== Aedes aegypti Uncharacterized protein (5568942) ==

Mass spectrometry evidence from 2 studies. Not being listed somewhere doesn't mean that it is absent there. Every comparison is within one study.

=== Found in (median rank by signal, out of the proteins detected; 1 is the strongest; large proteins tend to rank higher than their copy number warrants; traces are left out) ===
- larva: #230 of 860 (1 study)
- testis (Aedes aegypti with Wolbachia pipientis): #670 of 2400 (1 study)

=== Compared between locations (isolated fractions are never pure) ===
- early embryo vs testis [Aedes aegypti]: quantified only in testis (n=3)